Title: HIRIP3 (HIRA-interacting protein 3) in Homo sapiens (entries 1 to 260 of 520)

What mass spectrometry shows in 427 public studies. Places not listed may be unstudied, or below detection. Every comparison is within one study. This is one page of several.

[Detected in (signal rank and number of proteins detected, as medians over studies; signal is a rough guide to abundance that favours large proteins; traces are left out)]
skull — no. 190 of 3300 (1 study)
T2 cells — no. 920 of 4700 (1 study)
T-ALL cells — no. 1300 of 4800 (2 studies, 950 to 1700)
diffuse intrinsic pontine glioma cells — no. 1000 of 2600 (1 study)
A375R cells — no. 1600 of 5600 (1 study)
SK-MEL-147 cells — no. 1900 of 8000 (1 study)
JJN-3 cells — no. 1900 of 8400 (1 study)
JeKo-1 cells — no. 1600 of 5500 (1 study)
mammary xenograft tumor (Homo sapiens with Mus musculus) — no. 2000 of 8100 (1 study)
germinal vesicle oocytes — no. 1700 of 6000 (1 study)
HCT-15 cells — no. 1700 of 5900 (2 studies, 1200 to 2200)
LP-1 cells — no. 2100 of 8100 (1 study)
2-cell embryo — no. 1800 of 6100 (1 study)
prostate cancer cells — no. 2300 of 9600 (1 study)
SEM cells — no. 2100 of 8100 (1 study)
Jurkat cells — no. 1900 of 6500 (15 studies, middle half 1700 to 2700)
KBM-7 cells — no. 2100 of 7500 (1 study)
TEX cells — no. 2000 of 6800 (1 study)
NALM-6 cells — no. 2200 of 8100 (1 study)
lymphoma cell lines — no. 2400 of 9100 (1 study)
GSC456 glioblastoma stem cells — no. 2100 of 7000 (1 study)
glioblastoma cells — no. 2100 of 7200 (1 study)
KM12 cells — no. 2100 of 6700 (1 study)
U937 cells — no. 1900 of 5800 (5 studies, 660 to 2700)
MD55A3 cells — no. 2200 of 7700 (1 study)
HEK293 Flp-In cells — no. 2400 of 8400 (1 study)
LS174T cells — no. 2000 of 6000 (1 study)
1321N1 cells — no. 2700 of 11000 (1 study)
OCI-Ly1 cells — no. 2400 of 7900 (1 study)
Flp-In 293 cells — no. 2300 of 7700 (1 study)
U1 cells (Homo sapiens with Human immunodeficiency virus 1) — no. 2100 of 6400 (1 study)
Ramos cells — no. 2200 of 6700 (2 studies, 1300 to 3100)
embryoid bodies — no. 2300 of 7200 (1 study)
293T cells (Homo sapiens with Severe acute respiratory syndrome coronavirus 2) — no. 2400 of 7600 (1 study)
Merkel cell carcinoma xenograft tumor (Homo sapiens with Mus musculus) — no. 2800 of 11000 (1 study)
MOLT-4 cells — no. 2100 of 5600 (2 studies, 1600 to 2500)
293T cells — no. 2400 of 7600 (1 study)
OPM-2 cells — no. 2600 of 8100 (1 study)
CD8+ CAR-T cells — no. 2300 of 6400 (1 study)
1BR3-hTERT cells — no. 2400 of 7400 (1 study)
Hs 578T cells — no. 2100 of 5500 (1 study)
BLM cells — no. 2500 of 7700 (1 study)
HMC3 cells — no. 2700 of 8100 (2 studies, 2500 to 2800)
PLB-985 cells — no. 2300 of 5900 (1 study)
RS4;11 cells — no. 2300 of 5800 (1 study)
HMy2.C1R cells — no. 2700 of 7700 (1 study)
PL-21 cells — no. 2300 of 5700 (1 study)
AML cells — no. 2300 of 5700 (2 studies, 2100 to 2500)
double-positive cells — no. 2400 of 5800 (1 study)
brain — no. 2500 of 6300 (1 study)
giant cell tumor of bone cells — no. 2600 of 7000 (1 study)
AMO-1 cells — no. 2000 of 3900 (2 studies, 1400 to 2600)
HEK293 cells — no. 2700 of 7100 (31 studies, middle half 2100 to 3600)
MNT-1 cells — no. 2400 of 5800 (2 studies, 1900 to 3000)
KG-1a cells — no. 2500 of 6000 (1 study)
EBC-1 cells — no. 2700 of 7100 (1 study)
ABC-1 cells — no. 1900 of 3300 (1 study)
MAST109 cells — no. 3000 of 8700 (1 study)
KM12L4a cells — no. 2400 of 5600 (1 study)
RPMI-8226 cells — no. 2600 of 6200 (2 studies, 1500 to 3700)
RC-K8 cells — no. 2900 of 7800 (1 study)
SKM-1 cells — no. 2600 of 6000 (1 study)
SK-N-BE(2) cells (Homo sapiens with Human alphaherpesvirus 3) — no. 2500 of 5600 (1 study)
neurons — no. 2500 of 5800 (1 study)
OCI-AML3 cells — no. 2600 of 6000 (1 study)
HEK293T cells — no. 2700 of 6300 (26 studies, middle half 2300 to 3200)
SK-MEL-2 cells — no. 2700 of 6600 (1 study)
glioma stem cells — no. 3100 of 8500 (2 studies, 2400 to 3900)
CD34+ hematopoietic stem/progenitor cells — no. 2800 of 7000 (1 study)
22Rv1 cells — no. 2500 of 5500 (4 studies, 2200 to 3000)
A549-hACE2 cells (Homo sapiens with Severe acute respiratory syndrome coronavirus 2) — no. 2800 of 6700 (1 study)
OCI-AML5 cells — no. 2700 of 5900 (1 study)
LNCaP AI cells — no. 2800 of 6700 (1 study)
ML-2 cells — no. 2600 of 5800 (1 study)
NCI-H929 cells — no. 3200 of 8500 (1 study)
EOL-1 cells — no. 2700 of 5900 (1 study)
A549-hACE2 cells — no. 2900 of 6700 (1 study)
MM.1S cells — no. 2800 of 6400 (6 studies, 2000 to 3200)
colon cancer cells — no. 2800 of 6100 (1 study)
Ishikawa cells — no. 2900 of 6800 (1 study)
T-REx-293 cells — no. 3300 of 8900 (1 study)
K029A cells — no. 2900 of 6600 (1 study)
Calu-3 cells (Homo sapiens with Severe acute respiratory syndrome coronavirus 2) — no. 3100 of 7400 (3 studies, 2900 to 4300)
NBL-S cells — no. 2200 of 3900 (1 study)
KG-1 cells — no. 2800 of 6000 (1 study)
A431 cells — no. 3200 of 7900 (1 study)
LS1034 cells — no. 3200 of 7900 (1 study)
OCI-AML2 cells — no. 2800 of 6100 (1 study)
HAP1 cells — no. 3000 of 7200 (8 studies, middle half 2900 to 3300)
MCF7 and T47D cells — no. 3100 of 7400 (1 study)
H441 cells — no. 3200 of 7700 (2 studies, 2300 to 4000)
MCF10A cells — no. 3200 of 7800 (2 studies, 700 to 5700)
Caco-2 cells (Homo sapiens with Severe acute respiratory syndrome coronavirus 2) — no. 3100 of 7400 (1 study)
T47D cells — no. 2800 of 5900 (3 studies, 2600 to 4300)
A375 cells — no. 3100 of 7400 (6 studies, 1800 to 3500)
colorectal cancer organoids — no. 2900 of 6300 (2 studies, 2000 to 3800)
SD-1 cells — no. 2800 of 5700 (1 study)
HEL92.1.7 cells — no. 2800 of 5800 (1 study)
OCI cells — no. 2000 of 2900 (1 study)
Caco-2 cells — no. 2800 of 5800 (2 studies, 2600 to 3000)
VL-17A cells — no. 2900 of 6100 (1 study)
UT-7 cells — no. 2900 of 5900 (1 study)
RKO cells — no. 3200 of 7300 (3 studies, 3100 to 3400)
neural progenitor cells — no. 3200 of 7300 (3 studies, 2000 to 4000)
MUTZ-3 cells — no. 2400 of 4200 (1 study)
medulloblastoma tumor — no. 3400 of 8300 (1 study)
SIG-M5 cells — no. 2900 of 5800 (1 study)
Hep3B2.1-7 cells — no. 3100 of 6600 (1 study)
QBI-293 cells — no. 3200 of 7000 (1 study)
hematopoietic stem cells — no. 2300 of 3500 (1 study)
fibroblasts (Homo sapiens with Murine respirovirus) — no. 3300 of 7300 (1 study)
CD4+ T cells — no. 3400 of 7700 (2 studies, 2600 to 4300)
fibroblasts — no. 3300 of 7300 (1 study)
T cells — no. 2600 of 4400 (3 studies, 1600 to 2900)
NCI-H1975 cells — no. 3500 of 7900 (1 study)
HK-2 cells (Homo sapiens with Severe acute respiratory syndrome coronavirus 2) — no. 2600 of 4300 (1 study)
aortic smooth muscle cells — no. 2900 of 5300 (1 study)
pancreatic cancer cell lines — no. 2400 of 3500 (1 study)
neural stem cells — no. 3700 of 8400 (2 studies, 2700 to 4600)
SET-2 cells — no. 3100 of 5900 (1 study)
SUM159PT cells — no. 3200 of 6400 (2 studies, 3100 to 3300)
SNU-423 cells — no. 3300 of 6600 (1 study)
OVCAR-8 cells — no. 3200 of 6300 (2 studies)
HCT116 cells — no. 3300 of 6700 (16 studies, middle half 2700 to 3600)
Mast97 cells — no. 3800 of 8700 (1 study)
HaCaT cells — no. 3700 of 8400 (3 studies, 3400 to 4600)
ME-1 cells — no. 3100 of 5800 (1 study)
mobilized peripheral blood CD34+ cells — no. 3700 of 8300 (1 study)
THP-1 macrophages — no. 3000 of 5500 (3 studies, 2600 to 3500)
BT-474 cells — no. 3200 of 6100 (3 studies, 2100 to 5100)
iPSC-derived cardiomyocytes — no. 3800 of 8600 (2 studies, 2000 to 5600)
medulloblastoma — no. 3600 of 7700 (2 studies, 3400 to 3800)
K562 cells — no. 3400 of 7100 (13 studies, middle half 3000 to 4000)
THP-1 cells — no. 3200 of 6100 (6 studies, 2400 to 3700)
ovarian clear cell carcinoma cells — no. 3200 of 6100 (1 study)
cerebral organoids — no. 3400 of 6800 (3 studies, 3000 to 3500)
Mono-Mac-6 cells — no. 3200 of 6000 (1 study)
SW480 cells — no. 3500 of 7200 (6 studies, 2400 to 5700)
U-87 MG cells — no. 3700 of 7900 (2 studies)
HSMM-C3 cells — no. 2700 of 4100 (1 study)
MelJuSo cells — no. 3400 of 6700 (1 study)
CD34+ bone marrow cells — no. 2700 of 4100 (1 study)
THP-1 macrophages (Homo sapiens with Vaccinia virus) — no. 3600 of 7200 (1 study)
LPS141 cells — no. 3400 of 6600 (1 study)
Huh7 cells (Homo sapiens with Severe acute respiratory syndrome coronavirus 2) — no. 3700 of 7600 (1 study)
osteosarcoma cells — no. 3600 of 7100 (1 study)
peripheral blood AML blasts — no. 3200 of 5500 (1 study)
mammary epithelial and breast cancer cell lines — no. 2800 of 4300 (1 study)
melanoma cells — no. 3700 of 7400 (1 study)
SH-SY5Y cells — no. 3700 of 7500 (12 studies, middle half 2900 to 4300)
HEL cells — no. 3200 of 5500 (1 study)
Burkitt lymphoma tumor — no. 3000 of 4900 (1 study)
KMS-34 cells — no. 3000 of 4700 (1 study)
SK-N-BE(2) cells — no. 3500 of 6600 (2 studies, 2300 to 4700)
bladder cancer cell lines — no. 3000 of 4900 (1 study)
Calu-3 cells — no. 3800 of 7400 (2 studies, 3300 to 4300)
A549-ACE2 cells — no. 3300 of 5700 (2 studies, 3300 to 3400)
HaCaT cells (Homo sapiens with Human alphaherpesvirus 1) — no. 3400 of 5800 (1 study)
NCI-H2030 cells — no. 3500 of 6200 (1 study)
cervical squamous cell carcinoma cells — no. 3500 of 6300 (1 study)
Huh7 xenograft tumor (Homo sapiens with Mus musculus) — no. 3000 of 4400 (1 study)
LS180 cells — no. 4700 of 11000 (1 study)
OV81.2 cells — no. 3800 of 7200 (1 study)
HL-60 cells — no. 3400 of 5800 (2 studies, 3300 to 3600)
DLD-1 cells — no. 4000 of 7800 (4 studies, 1700 to 6000)
LNCaP cells — no. 3600 of 6400 (4 studies, 2500 to 4500)
AC16 cells (Homo sapiens with Severe acute respiratory syndrome coronavirus 2) — no. 3000 of 4400 (1 study)
AC16 cells — no. 3700 of 6500 (2 studies, 2900 to 4400)
HT-1080 cells — no. 4200 of 8500 (2 studies, 3900 to 4500)
SNU-387 cells — no. 3600 of 6300 (2 studies, 2600 to 4700)
induced pluripotent stem cells — no. 4100 of 7900 (8 studies, middle half 3500 to 5100)
MM6 cells — no. 3500 of 5900 (1 study)
BJ-5ta cells — no. 3700 of 6400 (1 study)
iPSC-derived astrocytes (Homo sapiens with JC polyomavirus) — no. 4000 of 7600 (1 study)
A549-ACE2 cells (Homo sapiens with Severe acute respiratory syndrome coronavirus 2) — no. 3500 of 5700 (2 studies, 3300 to 3600)
NB4 cells — no. 3600 of 6000 (1 study)
SK-MEL-28 cells — no. 4800 of 11000 (1 study)
SNU-C5 cells (Homo sapiens with Escherichia coli) — no. 4400 of 9100 (1 study)
foreskin fibroblasts — no. 4000 of 7200 (1 study)
Ewing sarcoma cells — no. 4000 of 7300 (1 study)
breast tumor — no. 3200 of 4900 (1 study)
CD4+ CAR-T cells — no. 3300 of 5100 (1 study)
Panc-1 cells — no. 4100 of 7800 (3 studies, 3400 to 4700)
KCNR cells — no. 4400 of 8700 (1 study)
differentiated neural progenitor cells — no. 3600 of 5900 (1 study)
SW620 cells — no. 4000 of 7200 (2 studies, 3900 to 4000)
Kasumi-1 cells — no. 3600 of 5900 (1 study)
synovial membrane — no. 3900 of 7000 (1 study)
pericytes (Homo sapiens with Severe acute respiratory syndrome coronavirus 2) — no. 3800 of 6500 (1 study)
MOLM-13 cells — no. 4100 of 7600 (2 studies, 3500 to 4800)
SKOV3-IP1 cells — no. 3800 of 6300 (1 study)
exocrine pancreas — no. 3900 of 6700 (1 study)
MDA-MB-231 cells — no. 3800 of 6400 (7 studies, 420 to 5100)
U2OS cells — no. 4100 of 7500 (8 studies, middle half 3700 to 5400)
DKFZ-BT40 cells — no. 3600 of 5600 (1 study)
LM3 cells — no. 3500 of 5300 (1 study)
pancreatic islets — no. 4000 of 6900 (1 study)
NCI-H660 cells — no. 4700 of 9500 (1 study)
SNU-C5 cells — no. 4300 of 8000 (1 study)
HFFF-TERT fibroblasts (Homo sapiens with Human betaherpesvirus 5) — no. 4300 of 7800 (1 study)
CD4+CCR6+ T cells — no. 3400 of 5000 (1 study)
TT cells — no. 4400 of 8100 (1 study)
A549 cells — no. 4200 of 7400 (14 studies, middle half 3900 to 4600)
SU.86.86 cells — no. 4400 of 7900 (1 study)
leukemic stem/progenitor cells — no. 4300 of 7800 (1 study)
iPSC-derived microglia — no. 3900 of 6500 (1 study)
pericytes (Homo sapiens with Human immunodeficiency virus 1 with Severe acute respiratory syndrome coronavirus 2) — no. 4000 of 6500 (1 study)
BT-549 cells — no. 4100 of 7000 (3 studies, 2900 to 4600)
embryonic stem cells — no. 4700 of 9000 (3 studies, 4400 to 4900)
naive T cells — no. 3600 of 5400 (1 study)
A549 cells (Homo sapiens with Simian adenovirus Y25 with Severe acute respiratory syndrome coronavirus 2) — no. 4000 of 6400 (1 study)
Flp-In T-REx 293 cells — no. 4500 of 8300 (1 study)
peripheral blood mononuclear cells — no. 3800 of 5900 (3 studies, 3300 to 4100)
hTERT RPE-1 cells — no. 4400 of 7800 (2 studies, 3800 to 5000)
bone marrow plasma cells — no. 3800 of 5900 (1 study)
A2780 cells — no. 4300 of 7600 (2 studies, 4200 to 4400)
peripheral blood leukemia cells — no. 3800 of 5600 (3 studies, 3400 to 3800)
Huh7 cells — no. 4400 of 7600 (5 studies, 3700 to 5900)
pancreatic neuroendocrine neoplasm — no. 4200 of 7000 (1 study)
MEL202 R625G-DEG cells — no. 4500 of 7900 (1 study)
MV4-11 cells — no. 4200 of 7000 (4 studies, 3000 to 4600)
NCI-H1568 cells — no. 4300 of 7200 (1 study)
DKFZ-BT66 cells — no. 3800 of 5700 (1 study)
cultured cancer cells — no. 4600 of 8300 (1 study)
DU145 cells — no. 3900 of 6000 (1 study)
GAMG cells — no. 4400 of 7400 (1 study)
TIG-3 cells — no. 4200 of 6700 (1 study)
T24 cells — no. 4500 of 7700 (2 studies, 3600 to 5400)
MCF-7 cells — no. 4400 of 7100 (10 studies, middle half 2600 to 4800)
H460 cells — no. 4200 of 6500 (1 study)
HT-29 cells — no. 4700 of 8300 (4 studies, 3200 to 5600)
lung — no. 5100 of 9800 (2 studies, 4700 to 5600)
trophectoderm-like cells — no. 4800 of 8600 (1 study)
EGI-1 cells — no. 4000 of 5800 (1 study)
vertebra — no. 4000 of 5700 (1 study)
WM239A cells — no. 4500 of 7200 (1 study)
A549 cells (Homo sapiens with Influenza A virus) — no. 5000 of 8800 (2 studies, 4800 to 5200)
MIA PaCa-2 cells — no. 4300 of 6500 (2 studies, 4100 to 4500)
VCaP cells — no. 4500 of 7100 (1 study)
COR-L24 cells — no. 4900 of 8500 (1 study)
MEG-01 cells — no. 4600 of 7400 (1 study)
HepG2 cells — no. 4800 of 7800 (8 studies, middle half 3600 to 5000)
bone marrow mesenchymal stem cells — no. 4600 of 7100 (1 study)
HPAC cells — no. 4300 of 6100 (1 study)
skin tumor — no. 4400 of 6500 (1 study)
hESC-derived organoids — no. 4700 of 7200 (1 study)
DAOY cells — no. 4600 of 7000 (1 study)
iPSC-derived neuronal cells — no. 4900 of 7600 (1 study)
pericytes — no. 4500 of 6500 (1 study)
SW1990 cells — no. 4700 of 7000 (1 study)
osteoblasts — no. 4700 of 7100 (1 study)
KYSE-270 cells — no. 5100 of 8300 (1 study)
KM12C cells — no. 4600 of 6800 (1 study)
iPSC-derived neural cells — no. 5100 of 8300 (1 study)
renal proximal tubular epithelial cells — no. 4900 of 7500 (1 study)
renal proximal tubular epithelial cells (Homo sapiens with BK polyomavirus) — no. 5000 of 7500 (1 study)
mesenchymal stem cells — no. 5000 of 7500 (1 study)
PSN1 cells — no. 5500 of 8900 (1 study)
BE(2)-C cells — no. 5100 of 7400 (1 study)
A-498 cells — no. 5100 of 7400 (1 study)